## Beta-catenin-interacting ICAT domain-containing protein (LZIC) in Felis catus

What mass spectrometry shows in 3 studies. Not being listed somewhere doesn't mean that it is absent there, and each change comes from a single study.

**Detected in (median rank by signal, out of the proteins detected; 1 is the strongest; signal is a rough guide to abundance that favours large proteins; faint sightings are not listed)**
• skeletal muscle: no. 960 of 2100 (1 study)
• renal medulla: no. 1100 of 2400 (1 study)
• renal cortex: no. 1300 of 2600 (1 study)
• oocytes: no. 1500 of 3200 (1 study)
• connective tissue: no. 1200 of 1800 (1 study)